# Oryza sativa Os01g0613300, Os01g0613300 protein [A0A0P0V577]

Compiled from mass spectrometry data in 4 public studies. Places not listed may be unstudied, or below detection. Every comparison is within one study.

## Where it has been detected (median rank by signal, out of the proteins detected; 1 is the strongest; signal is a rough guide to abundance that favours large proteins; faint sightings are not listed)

shoot  #1900 of 4300 (1 study)
shoot (Oryza sativa with Rhizoctonia solani)  #2000 of 4300 (1 study)
seed  #2700 of 6000 (1 study)
leaf  #3800 of 7800 (3 studies, 3600 to 6000)